Danio rerio sh3d21, SH3 domain-containing 21

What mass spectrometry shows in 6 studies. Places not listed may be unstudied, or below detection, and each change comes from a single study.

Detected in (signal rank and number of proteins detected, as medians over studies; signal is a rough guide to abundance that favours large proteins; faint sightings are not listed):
embryo; #1400 of 5700 (2 studies, 1300 to 1500)
sperm; #1400 of 4700 (1 study)
larval trunk; #2300 of 5700 (1 study)
ventricle; #2200 of 5000 (1 study)
atrium; #2800 of 5300 (1 study)

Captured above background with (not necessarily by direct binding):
AHA-labeled (4 mM, 48 h) vs unlabeled control — BONCAT (DBCO-agarose click) pull-downs from whole zebrafish larvae — 10x (n=3)